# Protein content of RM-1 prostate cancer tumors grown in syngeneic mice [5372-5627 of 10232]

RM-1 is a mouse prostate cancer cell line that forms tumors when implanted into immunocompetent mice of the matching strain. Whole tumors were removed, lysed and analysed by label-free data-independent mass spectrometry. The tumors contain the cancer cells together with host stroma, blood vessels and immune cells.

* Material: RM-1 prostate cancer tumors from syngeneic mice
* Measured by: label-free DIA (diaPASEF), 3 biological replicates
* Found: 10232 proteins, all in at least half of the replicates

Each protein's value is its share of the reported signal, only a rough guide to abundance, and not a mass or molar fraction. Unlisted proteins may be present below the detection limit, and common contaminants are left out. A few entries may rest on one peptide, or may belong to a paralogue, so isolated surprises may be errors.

* Serine/threonine-protein kinase B-raf (Braf) | 12 ppm
* Ectonucleotide pyrophosphatase/phosphodiesterase family member 1 (Enpp1) | 12 ppm
* Folylpolyglutamate synthase, mitochondrial (Fpgs) | 12 ppm
* Perilipin-4 (Plin4) | 12 ppm
* Ribonuclease 3 (Drosha) | 12 ppm
* HMG box transcription factor BBX (Bbx) | 12 ppm
* 11-beta-hydroxysteroid dehydrogenase 1 (Hsd11b1) | 12 ppm
* Gamma-adducin (Add3) | 12 ppm
* Cytochrome P450 2D11 (Cyp2d11) | 12 ppm
* Transmembrane and coiled-coil domain-containing protein 6 (Tmco6) | 12 ppm
* Ras GTPase-activating protein 2 (Rasa2) | 12 ppm
* Carbonic anhydrase 6 (Ca6) | 12 ppm
* RAB11-binding protein RELCH (Relch) | 12 ppm
* Synaptojanin-1 (Synj1) | 12 ppm
* Riboflavin kinase (Rfk) | 12 ppm
* Class II histocompatibility antigen, M alpha chain (H2-DMa) | 12 ppm
* Spermatogenesis-defective protein 39 homolog (Vipas39) | 12 ppm
* Zinc finger protein 516 (Znf516) | 12 ppm
* Adhesion G protein-coupled receptor E1 (Adgre1) | 12 ppm
* Tetraspanin-14 (Tspan14) | 12 ppm
* E3 ubiquitin-protein ligase RFWD3 (Rfwd3) | 12 ppm
* UPF0235 protein C15orf40 homolog (Q9CRC3) | 12 ppm
* DNA replication complex GINS protein SLD5 (Gins4) | 12 ppm
* Hereditary hemochromatosis protein homolog (Hfe) | 12 ppm
* Actin-related protein 2/3 complex subunit 1A (Arpc1a) | 12 ppm
* Rho guanine nucleotide exchange factor 40 (Arhgef40) | 12 ppm
* F-box only protein 28 (Fbxo28) | 12 ppm
* HIRA-interacting protein 3 (Hirip3) | 12 ppm
* IQ calmodulin-binding motif-containing protein 1 (Iqcb1) | 12 ppm
* Collagen alpha-1(XV) chain (Col15a1) | 12 ppm
* Chromodomain-helicase-DNA-binding protein 8 (Chd8) | 12 ppm
* RING finger protein unkempt homolog (Unk) | 12 ppm
* Telomere length regulation protein TEL2 homolog (Telo2) | 12 ppm
* F-box only protein 30 (Fbxo30) | 12 ppm
* Formylglycine-generating enzyme (Sumf1) | 12 ppm
* STEAP1 protein (Steap1) | 12 ppm
* WD repeat-containing protein 81 (Wdr81) | 12 ppm
* RING finger protein 214 (Rnf214) | 12 ppm
* Cytochrome c oxidase subunit 7A2-like, mitochondrial (Cox7a2l) | 12 ppm
* Coiled-coil domain-containing protein 90B, mitochondrial (Ccdc90b) | 12 ppm
* Dolichyl-diphosphooligosaccharide--protein glycosyltransferase subunit TUSC3 (Tusc3) | 12 ppm
* Zinc finger protein 318 (Znf318) | 12 ppm
* Trafficking protein particle complex subunit 11 (Trappc11) | 12 ppm
* Carboxypeptidase N subunit 2 (Cpn2) | 12 ppm
* Probable JmjC domain-containing histone demethylation protein 2C (Jmjd1c) | 12 ppm
* Coiled-coil domain-containing protein 43 (Ccdc43) | 12 ppm
* Conserved oligomeric Golgi complex subunit 8 (Cog8) | 12 ppm
* Complement C1q subcomponent subunit A (C1qa) | 12 ppm
* DNA mismatch repair protein Mlh1 (Mlh1) | 12 ppm
* 1-phosphatidylinositol 3-phosphate 5-kinase (Pikfyve) | 12 ppm
* Collagen alpha-1(XIV) chain (Col14a1) | 12 ppm
* DNA replication complex GINS protein PSF1 (Gins1) | 12 ppm
* Zinc finger protein RFP (Trim27) | 12 ppm
* Gamma-aminobutyric acid receptor-associated protein (Gabarap) | 12 ppm
* Kinesin-like protein KIF15 (Kif15) | 12 ppm
* Arfaptin-2 (Arfip2) | 12 ppm
* Laminin subunit gamma-2 (Lamc2) | 12 ppm, detected in 2 of 3
* Mediator of RNA polymerase II transcription subunit 27 (Med27) | 12 ppm
* Mitochondrial calcium uniporter regulator 1 (Mcur1) | 12 ppm
* Deoxyribonuclease-2-alpha (Dnase2) | 12 ppm
* WD repeat domain-containing protein 83 (Wdr83) | 12 ppm
* AN1-type zinc finger protein 6 (Zfand6) | 12 ppm
* 5-cytosine rRNA methyltransferase NSUN4 (Nsun4) | 12 ppm
* Aldehyde dehydrogenase X, mitochondrial (Aldh1b1) | 12 ppm
* CUE domain-containing protein 2 (Cuedc2) | 12 ppm
* Spermatogenesis-associated protein 9 (Spata9) | 12 ppm
* Serine/threonine-protein kinase Chk1 (Chek1) | 12 ppm
* Angiotensinogen (Agt) | 12 ppm
* Upstream stimulatory factor 1 (Usf1) | 12 ppm
* Krueppel-like factor 13 (Klf13) | 12 ppm
* Golgin subfamily A member 4 (Golga4) | 12 ppm
* Probable proline--tRNA ligase, mitochondrial (Pars2) | 12 ppm
* Neurogenic locus notch homolog protein 3 (Notch3) | 12 ppm
* Chromobox protein homolog 8 (Cbx8) | 12 ppm
* Abnormal spindle-like microcephaly-associated protein homolog (Aspm) | 12 ppm
* D-aminoacyl-tRNA deacylase 2 (Dtd2) | 12 ppm
* Vacuolar protein sorting-associated protein 33B (Vps33b) | 12 ppm
* NGFI-A-binding protein 1 (Nab1) | 12 ppm
* Disheveled-associated activator of morphogenesis 1 (Daam1) | 12 ppm
* Zinc finger protein 518B (Znf518b) | 12 ppm
* Osteopontin (Spp1) | 12 ppm
* Cyclic AMP-dependent transcription factor ATF-2 (Atf2) | 12 ppm
* F-box-like/WD repeat-containing protein TBL1XR1 (Tbl1xr1) | 12 ppm
* CD5 antigen-like (Cd5l) | 12 ppm
* Spindlin-4 (Spin4) | 12 ppm
* G patch domain-containing protein 8 (Gpatch8) | 12 ppm
* ATPase inhibitor, mitochondrial (Atp5if1) | 12 ppm
* Tetraspanin-9 (Tspan9) | 12 ppm
* Dedicator of cytokinesis protein 6 (Dock6) | 12 ppm
* Nucleolar and spindle-associated protein 1 (Nusap1) | 12 ppm
* Transcription factor E2F4 (E2f4) | 12 ppm
* B-lymphocyte antigen CD20 (Ms4a1) | 12 ppm, detected in 2 of 3
* RNA-binding motif protein, X chromosome (Rbmx) | 12 ppm
* Breakpoint cluster region protein (Bcr) | 12 ppm
* Phosphatidylinositol 3,4,5-trisphosphate 5-phosphatase 1 (Inpp5d) | 12 ppm
* Protein zyg-11 homolog B (Zyg11b) | 12 ppm
* p53 and DNA damage-regulated protein 1 (Pdrg1) | 12 ppm
* Ras and Rab interactor 2 (Rin2) | 12 ppm
* RING finger protein 145 (Rnf145) | 12 ppm
* Protein phosphatase 1L (Ppm1l) | 12 ppm
* Cytosolic endo-beta-N-acetylglucosaminidase (Engase) | 12 ppm
* TBC1 domain family member 8B (Tbc1d8b) | 12 ppm
* DNA-directed RNA polymerase III subunit RPC2 (Polr3b) | 12 ppm
* Protein enabled homolog (Enah) | 12 ppm
* Kinesin-like protein KIF20A (Kif20a) | 12 ppm
* Chromodomain-helicase-DNA-binding protein 1-like (Chd1l) | 12 ppm
* Choline/ethanolamine transporter FLVCR1 (Flvcr1) | 12 ppm
* Ubiquinol-cytochrome-c reductase complex assembly factor 3 (Uqcc3) | 12 ppm
* Dehydrogenase/reductase SDR family member 9 (Dhrs9) | 12 ppm
* Mitochondrial inner membrane protein Mpv17 (Mpv17) | 12 ppm
* Alpha-methylacyl-CoA racemase (Amacr) | 12 ppm
* Interleukin-18 (Il18) | 12 ppm
* Beta-1,3-galactosyl-O-glycosyl-glycoprotein beta-1,6-N-acetylglucosaminyltransferase (Gcnt1) | 12 ppm
* Large neutral amino acids transporter small subunit 4 (Slc43a2) | 12 ppm
* Exocyst complex component 5 (Exoc5) | 12 ppm
* Tumor necrosis factor receptor superfamily member 10B (Tnfrsf10b) | 12 ppm
* Adhesion G protein-coupled receptor L2 (Adgrl2) | 12 ppm
* Biogenesis of lysosome-related organelles complex 1 subunit 5 (Bloc1s5) | 12 ppm
* Oxysterol-binding protein-related protein 5 (Osbpl5) | 12 ppm
* Heparin cofactor 2 (Serpind1) | 12 ppm
* Zinc finger X-chromosomal protein (Zfx) | 12 ppm
* Dedicator of cytokinesis protein 8 (Dock8) | 12 ppm
* Cyclin-dependent kinase 12 (Cdk12) | 12 ppm
* Sodium channel and clathrin linker 1 (Sclt1) | 12 ppm
* Tyrosine-protein kinase HCK (Hck) | 12 ppm
* G-protein coupled receptor family C group 5 member B (Gprc5b) | 12 ppm
* Protein SYS1 homolog (Sys1) | 12 ppm
* Sister chromatid cohesion protein DCC1 (DSCC1) | 12 ppm
* Phospholipase A1 member A (Pla1a) | 12 ppm
* Sterile alpha motif domain-containing protein 9-like (Samd9l) | 12 ppm
* Chondroitin sulfate N-acetylgalactosaminyltransferase 2 (Csgalnact2) | 12 ppm
* Ran-binding protein 10 (Ranbp10) | 12 ppm
* Polyhomeotic-like protein 3 (Phc3) | 12 ppm
* DnaJ homolog subfamily C member 15 (Dnajc15) | 12 ppm
* Histone acetyltransferase KAT5 (Kat5) | 12 ppm
* G-protein-signaling modulator 1 (Gpsm1) | 12 ppm
* Pro-cathepsin H (Ctsh) | 12 ppm
* Mannose-6-phosphate isomerase (Mpi) | 12 ppm
* Heat shock factor protein 1 (Hsf1) | 12 ppm
* Unconventional myosin-XIX (Myo19) | 12 ppm
* Voltage-gated chloride channel TMC4 (Tmc4) | 12 ppm
* Fos-related antigen 2 (Fosl2) | 11 ppm
* E3 ubiquitin-protein ligase RNF13 (Rnf13) | 11 ppm
* Vesicle transport protein SFT2B (Sft2d2) | 11 ppm
* E3 ubiquitin-protein ligase ARIH2 (Arih2) | 11 ppm
* 1-phosphatidylinositol 4,5-bisphosphate phosphodiesterase delta-1 (Plcd1) | 11 ppm
* NF-kappa-B-activating protein (Nkap) | 11 ppm
* Splicing factor C9orf78 homolog (Q3TQI7) | 11 ppm
* Next to BRCA1 gene 1 protein (Nbr1) | 11 ppm
* Transcriptional enhancer factor TEF-1 (Tead1) | 11 ppm
* Zinc finger protein 668 (Znf668) | 11 ppm
* Transmembrane and ubiquitin-like domain-containing protein 1 (Tmub1) | 11 ppm
* Malonyl-CoA decarboxylase, mitochondrial (Mlycd) | 11 ppm
* Histone acetyltransferase KAT8 (Kat8) | 11 ppm
* Alpha/beta hydrolase domain-containing protein 17B (Abhd17b) | 11 ppm
* Aspartoacylase (Aspa) | 11 ppm
* Phosphatidylinositol 3-kinase regulatory subunit beta (Pik3r2) | 11 ppm
* Retinoic acid receptor RXR-beta (Rxrb) | 11 ppm
* TNF receptor-associated factor 2 (Traf2) | 11 ppm
* Uridine phosphorylase 2 (Upp2) | 11 ppm
* Abl interactor 2 (Abi2) | 11 ppm
* Dysbindin (Dtnbp1) | 11 ppm
* Nuclear pore membrane glycoprotein 210 (Nup210) | 11 ppm
* BCL2/adenovirus E1B 19 kDa protein-interacting protein 2 (Bnip2) | 11 ppm
* DnaJ homolog subfamily C member 17 (Dnajc17) | 11 ppm
* Protein phosphatase 1F (Ppm1f) | 11 ppm
* Protein angel homolog 2 (Angel2) | 11 ppm
* Iron-sulfur cluster assembly 1 homolog, mitochondrial (Isca1) | 11 ppm
* Very low-density lipoprotein receptor (Vldlr) | 11 ppm
* NADH dehydrogenase [ubiquinone] flavoprotein 3, mitochondrial (Ndufv3) | 11 ppm
* DnaJ homolog subfamily C member 25 (Dnajc25) | 11 ppm
* Large ribosomal subunit protein mL54 (Mrpl54) | 11 ppm
* Uroporphyrinogen-III synthase (Uros) | 11 ppm
* Focadhesin (Focad) | 11 ppm
* EEF1AKMT4-ECE2 readthrough transcript protein (Eef1akmt4-Ece2) | 11 ppm
* Thioredoxin-interacting protein (Txnip) | 11 ppm
* Cytochrome P450 4V2 (Cyp4v2) | 11 ppm
* Neutrophil cytosol factor 1 (Ncf1) | 11 ppm
* Methionine-R-sulfoxide reductase B3, mitochondrial (Msrb3) | 11 ppm
* Transmembrane emp24 domain-containing protein 3 (Tmed3) | 11 ppm
* Nucleolus and neural progenitor protein (Nepro) | 11 ppm
* NEDD8-conjugating enzyme UBE2F (Ube2f) | 11 ppm
* Proto-oncogene c-Rel (Rel) | 11 ppm
* UBX domain-containing protein 8 (Ubxn8) | 11 ppm
* G-protein coupled receptor-associated protein LMBRD2 (Lmbrd2) | 11 ppm
* Biogenesis of lysosome-related organelles complex 1 subunit 1 (Bloc1s1) | 11 ppm
* Platelet glycoprotein Ib beta chain (Gp1bb) | 11 ppm
* DNA replication complex GINS protein PSF3 (Gins3) | 11 ppm
* Rapamycin-insensitive companion of mTOR (Rictor) | 11 ppm
* Angiopoietin-related protein 4 (Angptl4) | 11 ppm
* Pyroglutamyl-peptidase 1 (Pgpep1) | 11 ppm
* D-glutamate cyclase, mitochondrial (Dglucy) | 11 ppm
* Tetratricopeptide repeat protein 28 (Ttc28) | 11 ppm
* 52 kDa repressor of the inhibitor of the protein kinase (Thap12) | 11 ppm
* Calcium-binding protein 39-like (Cab39l) | 11 ppm
* ORM1-like protein 1 (Ormdl1) | 11 ppm
* 2-methoxy-6-polyprenyl-1,4-benzoquinol methylase, mitochondrial (Coq5) | 11 ppm
* Sphingomyelin phosphodiesterase (Smpd1) | 11 ppm
* Echinoderm microtubule-associated protein-like 3 (Eml3) | 11 ppm
* STAGA complex 65 subunit gamma (Supt7l) | 11 ppm
* von Willebrand factor A domain-containing protein 1 (Vwa1) | 11 ppm
* Single-stranded DNA-binding protein 3 (Ssbp3) | 11 ppm
* Multimerin-2 (Mmrn2) | 11 ppm
* Polycomb complex protein BMI-1 (Bmi1) | 11 ppm
* Polyamine-modulated factor 1 (Pmf1) | 11 ppm
* Glutaredoxin-2, mitochondrial (Glrx2) | 11 ppm
* N-acetyllactosaminide beta-1,3-N-acetylglucosaminyltransferase 2 (B3GNT2) | 11 ppm
* Ubiquitin carboxyl-terminal hydrolase 33 (Usp33) | 11 ppm
* SLAIN motif-containing protein 2 (Slain2) | 11 ppm
* Telomerase RNA component interacting RNase (Trir) | 11 ppm
* Importin-13 (Ipo13) | 11 ppm
* TATA box-binding protein-like 1 (Tbpl1) | 11 ppm
* MRG/MORF4L-binding protein (Mrgbp) | 11 ppm
* RCC1 and BTB domain-containing protein 1 (Rcbtb1) | 11 ppm
* Neutral ceramidase (Asah2) | 11 ppm
* Breast cancer metastasis-suppressor 1-like protein (Brms1l) | 11 ppm
* Phosducin-like protein (Pdcl) | 11 ppm
* Sodium/nucleoside cotransporter 2 (Slc28a2) | 11 ppm
* Dual specificity protein phosphatase 3 (Dusp3) | 11 ppm
* Phosphatidylinositol 5-phosphate 4-kinase type-2 alpha (Pip4k2a) | 11 ppm
* Leucine-rich repeat serine/threonine-protein kinase 2 (Lrrk2) | 11 ppm
* DNA repair endonuclease XPF (Ercc4) | 11 ppm
* SLIT-ROBO Rho GTPase-activating protein 1 (Srgap1) | 11 ppm
* Tyrosine-protein phosphatase non-receptor type 14 (Ptpn14) | 11 ppm
* WASH complex subunit 3 (Washc3) | 11 ppm
* Diphthine--ammonia ligase (Dph6) | 11 ppm
* Ribitol 5-phosphate transferase FKRP (Fkrp) | 11 ppm
* DNA-directed RNA polymerase III subunit RPC9 (Crcp) | 11 ppm
* Pericentrin (Pcnt) | 11 ppm
* Microtubule-associated protein 1A (Map1a) | 11 ppm
* Growth factor receptor-bound protein 10 (Grb10) | 11 ppm
* Exocyst complex component 6B (Exoc6b) | 11 ppm
* BLOC-1-related complex subunit 5 (Borcs5) | 11 ppm
* KICSTOR complex protein ITFG2 (Itfg2) | 11 ppm
* Msx2-interacting protein (Spen) | 11 ppm
* Diacylglycerol kinase alpha (Dgka) | 11 ppm
* Male-enhanced antigen 1 (Mea1) | 11 ppm
* Ig lambda-1 chain V region (P01723) | 11 ppm
* Inhibitor of nuclear factor kappa-B kinase subunit alpha (Chuk) | 11 ppm
* Iron-sulfur cluster assembly factor IBA57, mitochondrial (Iba57) | 11 ppm
* Protein kinase C beta type (Prkcb) | 11 ppm
* Protein kinase C iota type (Prkci) | 11 ppm
* Carbonyl reductase [NADPH] 1 (Cbr1) | 11 ppm
* Pre-mRNA-splicing factor 18 (Prpf18) | 11 ppm
* Protein CASC3 (Casc3) | 11 ppm
* Cytohesin-2 (Cyth2) | 11 ppm
* Arf-GAP with GTPase, ANK repeat and PH domain-containing protein 1 (Agap1) | 11 ppm
* Acyl-CoA 6-desaturase (Fads2) | 11 ppm
* Uncharacterized protein CXorf38 homolog (Q8C5K5) | 11 ppm
* Golgin subfamily A member 1 (Golga1) | 11 ppm
* Ribonuclease P protein subunit p14 (Rpp14) | 11 ppm
* F-box only protein 38 (Fbxo38) | 11 ppm
* Lysosomal acid lipase/cholesteryl ester hydrolase (Lipa) | 11 ppm
* HAUS augmin-like complex subunit 4 (Haus4) | 11 ppm
* Syndetin (Vps50) | 11 ppm
* Kelch-like protein 42 (Klhl42) | 11 ppm